RAB3D, Ras-related protein Rab-3D in Homo sapiens (entries 1 to 221 of 665)

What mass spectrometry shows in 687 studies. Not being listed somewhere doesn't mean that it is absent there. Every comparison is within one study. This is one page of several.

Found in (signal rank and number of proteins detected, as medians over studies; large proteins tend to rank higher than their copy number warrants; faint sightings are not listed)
• pheochromocytoma cells | #53 of 3600 (1 study)
• temporal lobe | #110 of 3800 (1 study)
• occipital cortex | #120 of 3800 (1 study)
• parietal cortex | #130 of 3700 (1 study)
• pancreatic β-like cell spheroids | #110 of 2400 (1 study)
• BE(2)-C cells | #250 of 7400 (1 study)
• sperm | #230 of 4000 (7 studies, 140 to 1600)
• cerebellum | #240 of 3800 (3 studies, 130 to 770)
• semen | #150 of 1300 (2 studies, 110 to 180)
• seminal plasma | #92 of 460 (2 studies, 84 to 100)
• CuFi-5 cells | #270 of 3700 (1 study)
• medulla oblongata | #270 of 2900 (1 study)
• placenta | #280 of 2500 (1 study)
• exocrine pancreas | #440 of 5800 (2 studies, 220 to 670)
• blood neutrophils | #360 of 3800 (9 studies, middle half 290 to 490)
• intracellular in epithelial cells (Pseudomonas aeruginosa with Homo sapiens) | #380 of 4200 (1 study)
• pancreatic islets | #480 of 4700 (3 studies, 140 to 1700)
• intermediate monocytes | #460 of 4100 (1 study)
• neutrophils | #400 of 3100 (4 studies, 210 to 970)
• honeycomb cyst airway | #480 of 3500 (1 study)
• RERF-LC-KJ cells | #480 of 3300 (1 study)
• OVSAHO cells | #640 of 5000 (1 study)
• endometrium | #580 of 4000 (1 study)
• bone marrow stromal stem cells | #570 of 3700 (1 study)
• MCF7-TR cells | #530 of 3100 (1 study)
• bile duct | #670 of 4600 (1 study)
• leukemic stem/progenitor cells | #890 of 7800 (1 study)
• bronchoalveolar lavage fluid | #690 of 4600 (1 study)
• N/TERT-1 keratinocytes | #850 of 6900 (1 study)
• prostate | #520 of 2500 (3 studies, 89 to 610)
• IMR-90 cells | #930 of 7500 (1 study)
• KCNR cells | #1000 of 8700 (1 study)
• mobilized peripheral blood CD34+ cells | #1000 of 8300 (1 study)
• TT cells | #1000 of 8100 (1 study)
• appendix | #510 of 2000 (1 study)
• gingival crevicular fluid (Homo sapiens with microbial community) | #570 of 2500 (1 study)
• CaOV3 cells | #830 of 5000 (1 study)
• BT-474 cells | #930 of 6100 (3 studies, 540 to 1700)
• adipose tissue mast cells | #660 of 3000 (1 study)
• pancreas | #820 of 4500 (5 studies, 310 to 1400)
• OVCAR-3 cells | #1100 of 8700 (2 studies, 880 to 1400)
• epidermal keratinocytes | #730 of 3400 (2 studies, 710 to 740)
• seminal vesicle | #540 of 1800 (1 study)
• Mast97 cells | #1200 of 8700 (1 study)
• germinal vesicle oocytes | #1000 of 6000 (1 study)
• colorectal adenoma | #960 of 5200 (2 studies, 660 to 1300)
• skin organoid epidermis | #1100 of 7100 (1 study)
• tonsil | #630 of 2200 (1 study)
• peripheral blood AML blasts | #990 of 5500 (1 study)
• head and neck squamous cell carcinoma tumor | #1300 of 9200 (1 study)
• MAST109 cells | #1300 of 8700 (1 study)
• induced hepatocytes | #1000 of 5900 (1 study)
• MCF10A cells | #1200 of 6800 (6 studies, 460 to 2200)
• LNCaP cells | #1100 of 6000 (7 studies, 680 to 2500)
• low-density neutrophils | #820 of 3200 (1 study)
• skin mast cells | #780 of 2900 (1 study)
• peripheral blood leukemia cells | #1100 of 5600 (3 studies, 990 to 1300)
• OVCAR-8 cells | #1100 of 6000 (1 study)
• mammary xenograft tumor (Homo sapiens with Mus musculus) | #1400 of 8100 (1 study)
• ocular surface | #620 of 1600 (1 study)
• OPM-2 cells | #1400 of 8100 (1 study)
• midbrain organoids | #790 of 2500 (1 study)
• uterine fluid | #790 of 2400 (1 study)
• olfactory mucosa | #920 of 3300 (1 study)
• anus | #810 of 2600 (1 study)
• small airway | #820 of 2600 (1 study)
• monocytes (Homo sapiens with Zika virus) | #860 of 2800 (1 study)
• MV4-11 cells | #1300 of 6300 (6 studies, 380 to 1800)
• nasal epithelium ALI culture | #1100 of 4300 (1 study)
• 2-cell embryo | #1300 of 6100 (1 study)
• endothelial colony forming cells | #1500 of 8300 (1 study)
• tear fluid | #870 of 2700 (4 studies, 690 to 1600)
• PC-3 cells | #1300 of 5800 (10 studies, middle half 1100 to 2000)
• H441 cells | #1500 of 7600 (3 studies, 1100 to 1500)
• cardiac endothelial cells | #1600 of 8400 (1 study)
• nasal epithelium ALI culture (Homo sapiens with Severe acute respiratory syndrome coronavirus 2) | #1100 of 4300 (1 study)
• frontal cortex | #1100 of 4100 (3 studies, 110 to 3200)
• monocytes | #920 of 2900 (4 studies, 670 to 1900)
• substantia nigra | #1000 of 3400 (2 studies, 640 to 1400)
• blood outgrowth endothelial cells | #1600 of 8300 (1 study)
• KYSE-270 cells | #1600 of 8300 (1 study)
• MOLM-13 cells | #1500 of 7600 (2 studies, 1000 to 2000)
• prostate cancer cells | #1500 of 7100 (3 studies, 920 to 2900)
• breast tumor | #1200 of 4600 (5 studies, 710 to 1900)
• alveoli | #660 of 1400 (1 study)
• drain fluid | #680 of 1500 (1 study)
• vertebra bone marrow | #1300 of 5400 (1 study)
• sputum | #840 of 2200 (2 studies, 700 to 980)
• low-grade serous ovarian cancer cells | #1000 of 3400 (1 study)
• colorectal tumor | #1300 of 5100 (4 studies, 680 to 2600)
• stratum corneum | #1100 of 3500 (1 study)
• monocyte-derived macrophages | #1400 of 5700 (7 studies, 43 to 2600)
• PEO1 cells | #1500 of 6300 (1 study)
• jejunal enteroids | #1500 of 6700 (1 study)
• NCI-H2030 cells | #1400 of 5600 (2 studies, 1000 to 1700)
• LP-1 cells | #1700 of 8100 (1 study)
• pancreatic tumor epithelium | #1000 of 3200 (1 study)
• COR-L24 cells | #1700 of 8500 (1 study)
• paraganglioma | #1100 of 3500 (1 study)
• patient-derived tumoroids | #1500 of 6600 (1 study)
• MFM223 and MDA-MB-231 cells | #1600 of 6900 (1 study)
• epithelium overlying fibroblastic foci | #960 of 2500 (1 study)
• IGROV1 cells | #1400 of 5200 (1 study)
• liver endothelial cells | #1800 of 8400 (1 study)
• retinal pigment epithelium | #1600 of 7100 (1 study)
• Mono-Mac-6 cells | #1500 of 6000 (1 study)
• craniopharyngioma | #1200 of 3600 (1 study)
• iPSC-derived dopaminergic neurons | #1800 of 8800 (1 study)
• lung endothelial cells | #1800 of 8500 (1 study)
• AML cells | #1500 of 6000 (3 studies, 1100 to 2000)
• rectal cancer | #1300 of 4000 (1 study)
• vertebra | #1500 of 5700 (1 study)
• kidney endothelial cells | #1900 of 8500 (1 study)
• HT-29 cells | #1800 of 7500 (5 studies, 1300 to 3400)
• NIH:OVCAR-3 cells | #1400 of 4900 (1 study)
• pelvis bone marrow | #1500 of 5500 (1 study)
• oocytes | #900 of 1900 (1 study)
• brain endothelial cells | #1900 of 8500 (1 study)
• iPS cells | #1700 of 6700 (2 studies, 1600 to 1800)
• MCF-7 cells | #1400 of 4400 (34 studies, middle half 770 to 1800)
• BT-20 cells | #1600 of 6000 (2 studies, 1300 to 2000)
• nasal mucosa | #1300 of 4000 (1 study)
• keratinocytes | #1400 of 4000 (3 studies, 1300 to 1500)
• A2780 cells | #1700 of 6300 (2 studies, 1200 to 2200)
• SK-OV-3 cells | #1500 of 4900 (2 studies, 1400 to 1600)
• lymphoma cell lines | #2100 of 9100 (1 study)
• 1411H cells | #1000 of 2100 (1 study)
• PC-3 and PC-3M cells | #1100 of 2600 (1 study)
• thyroid | #1000 of 2200 (1 study)
• prostate cancer organoids | #1900 of 7100 (1 study)
• colon | #1500 of 4300 (8 studies, middle half 1100 to 2300)
• prostate tumor xenograft | #860 of 1500 (1 study)
• transplanted colon organoids | #1500 of 4700 (1 study)
• HBLAK cells | #1100 of 2400 (1 study)
• HFFF2 cells (Homo sapiens with Human betaherpesvirus 5) | #1800 of 6800 (1 study)
• brain | #1500 of 4700 (5 studies, 160 to 2400)
• pancreatic stroma | #1600 of 5300 (1 study)
• SK-BR-3 cells | #1500 of 4500 (2 studies, 1000 to 2000)
• VCaP cells | #1900 of 7100 (1 study)
• EOL-1 cells | #1800 of 5900 (1 study)
• HUVEC | #1900 of 6500 (5 studies, 1600 to 3900)
• OV231 cells | #2000 of 7200 (1 study)
• colon goblet cells | #1900 of 6800 (1 study)
• pancreatic neuroendocrine neoplasm | #1900 of 7000 (1 study)
• SH-SY5Y cells | #2000 of 7500 (13 studies, middle half 1200 to 2300)
• CD34+ bone marrow cells | #1500 of 4100 (1 study)
• T-ALL cells | #2000 of 7500 (1 study)
• HGEK-16 gingival keratinocytes (Homo sapiens with Aggregatibacter actinomycetemcomitans) | #1400 of 3300 (1 study)
• dermal microvascular endothelial cells | #1900 of 6700 (2 studies, 940 to 2900)
• skin tumor | #1900 of 6500 (1 study)
• air-liquid interface bronchial epithelial cultures (Homo sapiens with Rhinovirus C) | #1000 of 1900 (1 study)
• esophageal epithelium | #1200 of 2500 (1 study)
• differentiated neural progenitor cells | #1800 of 5900 (1 study)
• adrenal medulla | #1200 of 2400 (1 study)
• neurons | #1900 of 5800 (1 study)
• Ishikawa cells | #1800 of 5400 (2 studies, 1200 to 2400)
• BT12 cells | #1200 of 2400 (1 study)
• intestinal organoid monolayers (Homo sapiens with microbial community) | #2000 of 6300 (1 study)
• tumor pericytes | #1900 of 5600 (1 study)
• duodenum | #960 of 1500 (1 study)
• hepatic progenitor cells | #1500 of 3400 (1 study)
• A1847 cells | #1700 of 4400 (1 study)
• CD4+ CAR-T cells | #1800 of 5100 (1 study)
• HFF-1 cells (Homo sapiens with Human betaherpesvirus 5) | #1800 of 5100 (1 study)
• HGEK-16 gingival keratinocytes (Homo sapiens with Aggregatibacter aphrophilus) | #1500 of 3300 (1 study)
• ovarian tumor | #2200 of 7300 (3 studies, 1100 to 3000)
• MCF7 and T47D cells | #2200 of 7400 (1 study)
• skin | #1500 of 3600 (8 studies, middle half 900 to 1800)
• RPE-1 cells | #1700 of 4600 (1 study)
• KURAMOCHI cells | #1800 of 5100 (1 study)
• exocrine pancreas parenchyma | #1300 of 2500 (1 study)
• MDA-MB-468 cells | #1900 of 5400 (4 studies, 1600 to 4700)
• HGEK-16 gingival keratinocytes (Homo sapiens with Aggregatibacter aphrophilus with Aggregatibacter actinomycetemcomitans) | #1500 of 3300 (1 study)
• mature monocyte-derived dendritic cells (Homo sapiens with human herpesvirus 2) | #1600 of 3800 (1 study)
• HaCaT cells | #2200 of 7100 (4 studies, 760 to 5700)
• EA.hy926 cells | #2300 of 7900 (2 studies, 1800 to 2900)
• ovary | #1600 of 3600 (2 studies, 260 to 2900)
• Merkel cell carcinoma xenograft tumor (Homo sapiens with Mus musculus) | #2700 of 11000 (1 study)
• fibroblastic foci | #1400 of 2700 (1 study)
• choroid plexus organoids | #2100 of 6300 (1 study)
• OE19 cells | #1500 of 3200 (1 study)
• brain microvascular endothelial cells | #2100 of 6500 (2 studies, 1500 to 2700)
• double-positive cells | #2000 of 5800 (1 study)
• T24 cells | #2400 of 7700 (2 studies, 1300 to 3400)
• jejunal mucosa | #2200 of 6400 (1 study)
• ABC-1 cells | #1600 of 3300 (1 study)
• surgical drain fluid | #1100 of 1700 (1 study)
• pancreatic tumor | #2400 of 8200 (2 studies, 1200 to 3700)
• iPSC-derived midbrain progenitor cells | #2200 of 6700 (1 study)
• HEK293T cells | #2300 of 7300 (13 studies, middle half 2000 to 3300)
• iPSC-derived midbrain dopaminergic neurons | #2200 of 6800 (2 studies, 460 to 4000)
• Caco-2 cells | #2200 of 6300 (2 studies, 1700 to 2600)
• MEL202 R625G-DEG cells | #2400 of 7900 (1 study)
• epidermis of skin equivalent | #1700 of 3700 (1 study)
• SW1463 cells | #2600 of 8600 (1 study)
• OCI-AML2 cells | #2200 of 6100 (1 study)
• esophagus | #1900 of 4600 (4 studies, 590 to 2300)
• lung | #2300 of 6700 (4 studies, 720 to 3700)
• aortic endothelial cells | #2200 of 6100 (2 studies)
• cortical organoids | #2100 of 5400 (2 studies, 1100 to 3000)
• iPSC-derived astrocytes | #2200 of 6000 (2 studies, 1300 to 3000)
• HFFF2 cells | #2300 of 6700 (1 study)
• pelvis | #2100 of 5400 (1 study)
• HGEK-16 gingival keratinocytes | #1600 of 3100 (1 study)
• HMy2.C1R cells | #2500 of 7700 (1 study)
• ChiPS4 cells | #1800 of 3900 (1 study)
• monocyte-derived mature dendritic cells (Homo sapiens with Human alphaherpesvirus 2) | #1800 of 3900 (1 study)
• limbal epithelial stem cells | #1800 of 4100 (1 study)
• epidermis | #1300 of 2200 (2 studies, 900 to 1800)
• skin fibroblasts | #2100 of 5700 (3 studies, 740 to 5800)
• neural stem cells | #2600 of 8400 (2 studies, 2600 to 2700)
• hepatocyte-like cells | #1600 of 3300 (1 study)
• HCC1937 cells | #1800 of 4100 (1 study)
• urine | #1400 of 2300 (2 studies, 1300 to 1500)
• Ewing sarcoma cells | #2500 of 7300 (1 study)
• iris | #1500 of 2800 (1 study)
• ML-2 cells | #2200 of 5800 (1 study)
• temporal cortex | #2000 of 4800 (2 studies, 440 to 3600)
• monocyte-derived mature dendritic cells | #1800 of 3900 (1 study)
• iPSC-derived cortical neurons | #2200 of 5500 (2 studies, 2000 to 2400)
• pluripotent stem cells | #2200 of 5600 (1 study)